== Coiled-coil domain-containing protein 120 (Ccdc120), Mus musculus ==

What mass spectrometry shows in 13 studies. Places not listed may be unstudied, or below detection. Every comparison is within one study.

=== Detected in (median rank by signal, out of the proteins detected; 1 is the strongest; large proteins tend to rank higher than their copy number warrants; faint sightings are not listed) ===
* small cell lung cancer cells	no. 3200 of 5700 (1 study)
* cortical neurons	no. 4000 of 8600 (1 study)
* cerebellum	no. 3600 of 5500 (1 study)
* embryonic stem cells	no. 4300 of 7200 (1 study)
* hepatoma cells	no. 4900 of 8600 (1 study)
* primary neurons	no. 5300 of 9200 (1 study)
* brain	no. 6900 of 9900 (1 study)

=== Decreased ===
* wild-type C. rodentium-attached cells (6 dpi) vs uninfected [EpCAM+ colonic epithelial cells sorted from distal colon of C57BL/6 mice]: 1.5-fold (n=3)
* CRM12 C. rodentium-attached cells (6 dpi) vs uninfected [EpCAM+ colonic epithelial cells sorted from distal colon of C57BL/6 mice]: 1.7-fold (n=3)

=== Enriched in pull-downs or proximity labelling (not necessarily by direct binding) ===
* PSD95 intrabody-TurboID vs control TurboID, wild-type mice, 1 month [biotinylated proteins captured from hippocampal CA1 pyramidal neurons of mice]: 7.9-fold (n=4)
* PSD95 intrabody-TurboID vs control TurboID, AppNL-G-F mice, 1 month [biotinylated proteins captured from hippocampal CA1 pyramidal neurons of mice]: 4.4-fold (n=4)
* PSD95 intrabody-TurboID vs control TurboID, wild-type mice, 6 months [biotinylated proteins captured from hippocampal CA1 pyramidal neurons of mice]: 7.3-fold (n=4)
* PSD95 intrabody-TurboID vs control TurboID, AppNL-G-F mice, 6 months [biotinylated proteins captured from hippocampal CA1 pyramidal neurons of mice]: 7.5-fold (n=4); this study has 4 more such comparisons
* PSD-targeted TurboID vs no TurboID [streptavidin pull-downs from somatosensory cortex of Tlx3-Cre mice (layer 5 IT neurons)]: quantified only in Tlx3 PSD (n=2)
* PSD-targeted TurboID vs cytoplasmic TurboID [streptavidin pull-downs from somatosensory cortex of Tlx3-Cre mice (layer 5 IT neurons)]: quantified only in Tlx3 PSD (n=3)
* PSD-targeted TurboID vs no TurboID [streptavidin pull-downs from somatosensory cortex of Sim1-Cre mice (layer 5 PT neurons)]: quantified only in Sim1 PSD (n=2)

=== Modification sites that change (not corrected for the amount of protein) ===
* S253 phosphorylation (A2AEV7): pilocarpine-induced status epilepticus vs mock treatment, both 24 h after, diazepam given to both [hippocampus of adult male C57BL/6N mice]: 1.3-fold lower (n=4)
* S283 phosphorylation (A2AEV7): 450 mOsm/l medium vs 350 mOsm/l control, both at 37 °C [quiescent primary lung fibroblasts from mice, grown to confluence in culture]: 2.2-fold lower (n=2)
* S357 phosphorylation (A2AEV7): Ybx1 shRNA knockdown vs non-targeting shRNA [mouse Ba/F3 pro-B cells expressing JAK2 V617F]: 1.7-fold lower (n=4)
* Y395 phosphotyrosine (A2AEV7): Fgfr2 lacking exon 18 vs full-length Fgfr2 [mouse NMuMG mammary epithelial cells stably expressing the indicated construct]: 1.7-fold lower (n=3)